== MARS2 (Methionine--tRNA ligase, mitochondrial) in Sus scrofa [A0A286ZYY0] ==

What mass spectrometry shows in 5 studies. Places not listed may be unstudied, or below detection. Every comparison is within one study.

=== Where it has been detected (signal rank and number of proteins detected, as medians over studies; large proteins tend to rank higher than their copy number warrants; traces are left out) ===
anterior pituitary cells; no. 2200 of 6400 (1 study)
pancreatic ductal organoids; no. 3200 of 8300 (1 study)
pancreas; no. 3200 of 6900 (1 study)
liver; no. 3500 of 5600 (1 study)
pituitary gland; no. 4000 of 6400 (1 study)